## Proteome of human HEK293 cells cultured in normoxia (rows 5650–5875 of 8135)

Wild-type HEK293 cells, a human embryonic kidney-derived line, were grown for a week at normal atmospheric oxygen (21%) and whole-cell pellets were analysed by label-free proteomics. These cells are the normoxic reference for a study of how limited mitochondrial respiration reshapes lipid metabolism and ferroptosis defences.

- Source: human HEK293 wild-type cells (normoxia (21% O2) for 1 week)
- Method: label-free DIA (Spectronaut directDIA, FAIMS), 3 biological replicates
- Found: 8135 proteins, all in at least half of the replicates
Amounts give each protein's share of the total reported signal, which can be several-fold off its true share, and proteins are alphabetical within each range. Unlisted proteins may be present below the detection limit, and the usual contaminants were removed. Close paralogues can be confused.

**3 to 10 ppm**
- ABAT 4-aminobutyrate aminotransferase, mitochondrial
- ABL2 Tyrosine-protein kinase ABL2
- ACAP2 Arf-GAP with coiled-coil, ANK repeat and PH domain-containing protein 2
- ACVR1B Activin receptor type-1B
- ADGRG6 Adhesion G-protein coupled receptor G6
- AGAP3 Arf-GAP with GTPase, ANK repeat and PH domain-containing protein 3
- AKTIP AKT-interacting protein
- AMDHD2 N-acetylglucosamine-6-phosphate deacetylase
- ARHGAP18 Rho GTPase-activating protein 18
- ARHGEF18 Rho guanine nucleotide exchange factor 18
- ASIC1 Acid-sensing ion channel 1
- ATG2A Autophagy-related protein 2 homolog A
- ATP5MJ ATP synthase F(0) complex subunit j, mitochondrial
- B4GALT7 Beta-1,4-galactosyltransferase 7
- BBX HMG box transcription factor BBX
- BCAT1 Branched-chain-amino-acid aminotransferase, cytosolic
- BCL11A BCL11 transcription factor A
- BCL7B B-cell CLL/lymphoma 7 protein family member B
- BET1 BET1 homolog
- BMP2K BMP-2-inducible protein kinase
- BPGM Bisphosphoglycerate mutase
- BRIP1 Fanconi anemia group J protein
- BRMS1L Breast cancer metastasis-suppressor 1-like protein
- BTD Biotinidase
- C1GALT1 Glycoprotein-N-acetylgalactosamine 3-beta-galactosyltransferase 1
- C1orf198 Uncharacterized protein C1orf198
- C2CD2L Phospholipid transfer protein C2CD2L
- C3orf33 Protein C3orf33
- CACTIN Splicing factor Cactin
- CCNL1 Cyclin-L1
- CDAN1 Codanin-1
- CDCA3 Cell division cycle-associated protein 3
- CDKN2C Cyclin-dependent kinase 4 inhibitor C
- CDT1 DNA replication factor Cdt1
- CELSR2 Cadherin EGF LAG seven-pass G-type receptor 2
- CEP290 Centrosomal protein of 290 kDa
- CEP97 Centrosomal protein of 97 kDa
- CEPT1 Choline/ethanolaminephosphotransferase 1
- CHCHD5 Coiled-coil-helix-coiled-coil-helix domain-containing protein 5
- CHIC2 Cysteine-rich hydrophobic domain-containing protein 2
- CHML Rab proteins geranylgeranyltransferase component A 2
- CLCN3 H(+)/Cl(-) exchange transporter 3
- CLDND1 Claudin domain-containing protein 1
- CLK2 Dual specificity protein kinase CLK2
- CNOT6 CCR4-NOT transcription complex subunit 6
- COG1 Conserved oligomeric Golgi complex subunit 1
- CRLF3 Cytokine receptor-like factor 3
- CUEDC2 CUE domain-containing protein 2
- CUTC Copper homeostasis protein cutC homolog
- CWF19L2 CWF19-like protein 2
- CXorf38 Uncharacterized protein CXorf38
- CYP7B1 Cytochrome P450 7B1
- DDR1 Epithelial discoidin domain-containing receptor 1
- DENND6A Protein DENND6A
- DERPC Decreased expression in renal and prostate cancer protein
- DHRS3 Short-chain dehydrogenase/reductase 3
- DNA2 DNA replication ATP-dependent helicase/nuclease DNA2
- DNAJB14 DnaJ homolog subfamily B member 14
- DNAJC17 DnaJ homolog subfamily C member 17
- DNAJC25 DnaJ homolog subfamily C member 25
- DNAJC30 DnaJ homolog subfamily C member 30, mitochondrial
- DNTTIP1 Deoxynucleotidyltransferase terminal-interacting protein 1
- DOCK6 Dedicator of cytokinesis protein 6
- DPH6 Diphthine--ammonia ligase
- DPP8 Dipeptidyl peptidase 8
- DSCC1 Sister chromatid cohesion protein DCC1
- DTNB Dystrobrevin beta
- EEFSEC Selenocysteine-specific elongation factor
- EFCAB14 EF-hand calcium-binding domain-containing protein 14
- EHBP1 EH domain-binding protein 1
- EIF2AK4 eIF-2-alpha kinase GCN2
- EPB41L4B Band 4.1-like protein 4B
- EPHB3 Ephrin type-B receptor 3
- ERCC6 DNA excision repair protein ERCC-6
- ETNK1 Ethanolamine kinase 1
- EXOG Nuclease EXOG, mitochondrial
- EYA3 Protein phosphatase EYA3
- FAAH Fatty-acid amide hydrolase 1
- FAM234B Protein FAM234B
- FANCG Fanconi anemia group G protein
- FAR2 Fatty acyl-CoA reductase 2
- FASTKD1 FAST kinase domain-containing protein 1, mitochondrial
- FBN2 Fibrillin-2
- FBXO9 F-box only protein 9
- FILIP1 Filamin-A-interacting protein 1
- FUT8 Alpha-(1,6)-fucosyltransferase
- GAMT Guanidinoacetate N-methyltransferase
- GAS1 Growth arrest-specific protein 1
- GBA2 Non-lysosomal glucosylceramidase
- GLB1L2 Beta-galactosidase-1-like protein 2
- GLCCI1 Glucocorticoid-induced transcript 1 protein
- GNPDA2 Glucosamine-6-phosphate deaminase 2
- GNPTG N-acetylglucosamine-1-phosphotransferase subunit gamma
- GPNMB Transmembrane glycoprotein NMB
- GPR50 Melatonin-related receptor
- GSKIP GSK3B-interacting protein
- GTF2H1 General transcription factor IIH subunit 1
- GTF2H3 General transcription factor IIH subunit 3
- HCFC2 Host cell factor 2
- HIRIP3 HIRA-interacting protein 3
- HMG20B SWI/SNF-related matrix-associated actin-dependent regulator of chromatin subfamily E member 1-related
- HSPB8 Heat shock protein beta-8
- IFT140 Intraflagellar transport protein 140 homolog
- IFT22 Intraflagellar transport protein 22 homolog
- ING5 Inhibitor of growth protein 5
- ISG15 Ubiquitin-like protein ISG15
- ITGA7 Integrin alpha-7
- KGD4 Alpha-ketoglutarate dehydrogenase component 4
- KLHL7 Kelch-like protein 7
- LIG4 DNA ligase 4
- LIX1L LIX1-like protein
- LRIF1 Ligand-dependent nuclear receptor-interacting factor 1
- MANEAL Glycoprotein endo-alpha-1,2-mannosidase-like protein
- MAP3K4 Mitogen-activated protein kinase kinase kinase 4
- MCUR1 Mitochondrial calcium uniporter regulator 1
- MECR Enoyl-[acyl-carrier-protein] reductase, mitochondrial
- MED31 Mediator of RNA polymerase II transcription subunit 31
- MEST Mesoderm-specific transcript homolog protein
- MFSD5 Molybdate-anion transporter
- MGA MAX gene-associated protein
- MIDEAS Mitotic deacetylase-associated SANT domain protein
- MIEF2 Mitochondrial dynamics protein MID49
- MIER1 Mesoderm induction early response protein 1
- MITF Microphthalmia-associated transcription factor
- MLLT3 Protein AF-9
- MPV17L2 Mpv17-like protein 2
- MSL2 E3 ubiquitin-protein ligase MSL2
- MTHFSD Methenyltetrahydrofolate synthase domain-containing protein
- MTM1 Myotubularin
- NDFIP2 NEDD4 family-interacting protein 2
- NFAT5 Nuclear factor of activated T-cells 5
- NFIX Nuclear factor 1 X-type
- NFKBIA NF-kappa-B inhibitor alpha
- NFRKB Nuclear factor related to kappa-B-binding protein
- NUBP1 Cytosolic Fe-S cluster assembly factor NUBP1
- NUDT16 U8 snoRNA-decapping enzyme
- OSBPL10 Oxysterol-binding protein-related protein 10
- OSBPL6 Oxysterol-binding protein-related protein 6
- OTUD4 OTU domain-containing protein 4
- PAXIP1 PAX-interacting protein 1
- PDE4DIP Myomegalin
- PEX26 Peroxisome assembly protein 26
- PGGT1B Geranylgeranyl transferase type-1 subunit beta
- PHACTR4 Phosphatase and actin regulator 4
- PIAS1 E3 SUMO-protein ligase PIAS1
- PKN3 Serine/threonine-protein kinase N3
- PLEKHA3 Pleckstrin homology domain-containing family A member 3
- PLEKHG3 Pleckstrin homology domain-containing family G member 3
- PLEKHH2 Pleckstrin homology domain-containing family H member 2
- PLXNA3 Plexin-A3
- PRMT7 Protein arginine N-methyltransferase 7
- PTCD2 Pentatricopeptide repeat-containing protein 2, mitochondrial
- PTPN6 Tyrosine-protein phosphatase non-receptor type 6
- PXDC1 PX domain-containing protein 1
- PXDN Peroxidasin homolog
- RAD1 Cell cycle checkpoint protein RAD1
- RAF1 RAF proto-oncogene serine/threonine-protein kinase
- RANBP10 Ran-binding protein 10
- RFK Riboflavin kinase
- RHOBTB3 Rho-related BTB domain-containing protein 3
- RLIM E3 ubiquitin-protein ligase RLIM
- RNF138 E3 ubiquitin-protein ligase RNF138
- ROR1 Inactive tyrosine-protein kinase transmembrane receptor ROR1
- RTN1 Reticulon-1
- RTN2 Reticulon-2
- RXRA Retinoic acid receptor RXR-alpha
- SEC24D Protein transport protein Sec24D
- SEPHS2 Selenide, water dikinase 2
- SERF2 Small EDRK-rich factor 2
- SERINC3 Serine incorporator 3
- SETD7 Histone-lysine N-methyltransferase SETD7
- SETDB1 Histone-lysine N-methyltransferase SETDB1
- SETX Probable helicase senataxin
- SHPRH E3 ubiquitin-protein ligase SHPRH
- SIRT5 NAD-dependent protein deacylase sirtuin-5, mitochondrial
- SLC19A1 Reduced folate transporter
- SLC26A6 Solute carrier family 26 member 6
- SLC30A6 Zinc transporter 6
- SLC7A6OS Probable RNA polymerase II nuclear localization protein SLC7A6OS
- SNX14 Sorting nexin-14
- SNX18 Sorting nexin-18
- SNX30 Sorting nexin-30
- SPATA20 Spermatogenesis-associated protein 20
- SPTY2D1 Protein SPT2 homolog
- SYNGR3 Synaptogyrin-3
- SYNRG Synergin gamma
- TBC1D22A TBC1 domain family member 22A
- TENT4B Terminal nucleotidyltransferase 4B
- THADA tRNA (32-2'-O)-methyltransferase regulator THADA
- TIMMDC1 Complex I assembly factor TIMMDC1, mitochondrial
- TMEM17 Transmembrane protein 17
- TNFAIP8 Tumor necrosis factor alpha-induced protein 8
- TRADD Tumor necrosis factor receptor type 1-associated DEATH domain protein
- TRAF6 TNF receptor-associated factor 6
- TRAF7 E3 ubiquitin-protein ligase TRAF7
- TRAPPC10 Trafficking protein particle complex subunit 10
- TRMT61A tRNA (adenine(58)-N(1))-methyltransferase catalytic subunit TRMT61A
- TRMT61B tRNA (adenine(58)-N(1))-methyltransferase, mitochondrial
- TRPS1 Zinc finger transcription factor Trps1
- TSPAN15 Tetraspanin-15
- TSPO Translocator protein
- TSR3 18S rRNA aminocarboxypropyltransferase
- TTC17 Tetratricopeptide repeat protein 17
- TTC27 Tetratricopeptide repeat protein 27
- TTI1 TELO2-interacting protein 1 homolog
- TTL Tubulin--tyrosine ligase
- TTPAL Alpha-tocopherol transfer protein-like
- TVP23B Golgi apparatus membrane protein TVP23 homolog B
- ULBP1 UL16-binding protein 1
- UNC93B1 Protein unc-93 homolog B1
- VEZT Vezatin
- VLDLR Very low-density lipoprotein receptor
- VPS39 Vam6/Vps39-like protein
- WDR73 Integrator complex assembly factor WDR73
- WWOX WW domain-containing oxidoreductase
- XPO6 Exportin-6
- YTHDF1 YTH domain-containing family protein 1
- ZBTB8OS Protein archease
- ZDHHC5 Palmitoyltransferase ZDHHC5
- ZDHHC6 Palmitoyltransferase ZDHHC6
- ZFYVE9 Zinc finger FYVE domain-containing protein 9
- ZKSCAN8 Zinc finger protein with KRAB and SCAN domains 8
- ZMYND11 Zinc finger MYND domain-containing protein 11
- ZNF462 Zinc finger protein 462
- ZNHIT3 Zinc finger HIT domain-containing protein 3
- ZWINT Outer kinetochore KNL1 complex subunit ZWINT